# PC O-42:3

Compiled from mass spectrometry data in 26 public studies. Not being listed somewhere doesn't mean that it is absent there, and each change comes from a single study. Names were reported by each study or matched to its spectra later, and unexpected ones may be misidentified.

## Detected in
  blood serum (Homo sapiens)	5 studies
  blood plasma (Homo sapiens)	3 studies
  liver (Mus musculus)	3 studies
  blood serum (Rattus norvegicus)	3 studies
  blood serum (Bos taurus)	1 study
  HEK293 cells (Homo sapiens)	1 study
  BT-549 cells (Homo sapiens)	1 study
  melanoma xenograft tumor (Homo sapiens with Mus musculus)	1 study
  induced pluripotent stem cells (Homo sapiens)	1 study
  pluripotent stem cells (Homo sapiens)	1 study
  definitive endoderm (Homo sapiens)	1 study
  anterior foregut endoderm (Homo sapiens)	1 study
  lung progenitor cells (Homo sapiens)	1 study
  superior frontal grey matter (Homo sapiens)	1 study
  superior frontal white matter (Homo sapiens)	1 study
  superior parietal grey matter (Homo sapiens)	1 study
  superior parietal white matter (Homo sapiens)	1 study
  frontal cortex (Homo sapiens)	1 study
  peritoneal fluid (Homo sapiens)	1 study
  small intestine (Mus musculus)	1 study
  blood serum (Mus musculus)	1 study
  blood plasma (Mus musculus)	1 study
  blood serum (Oncorhynchus mykiss)	1 study
  blood plasma (Rattus norvegicus)	1 study
  liver (Rattus norvegicus)	1 study
  hippocampus (Rattus norvegicus)	1 study

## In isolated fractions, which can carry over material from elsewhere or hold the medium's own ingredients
  endometrial mesenchymal stem cells, culture medium (Homo sapiens)	1 study
  frontal cortex, extracellular vesicles (Homo sapiens)	1 study

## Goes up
  long-chain triglyceride ketogenic diet vs control diet, in plasma of mice bearing WM3311 human melanoma xenografts: 1.8-fold (n=10)
  LCT-MCT ketogenic diet vs control diet, in plasma of mice bearing WM3311 human melanoma xenografts: 1.7-fold (n=10)

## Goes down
  FTD with GRN mutation vs controls, in postmortem superior frontal white matter of human brain: 1.9-fold (n=6)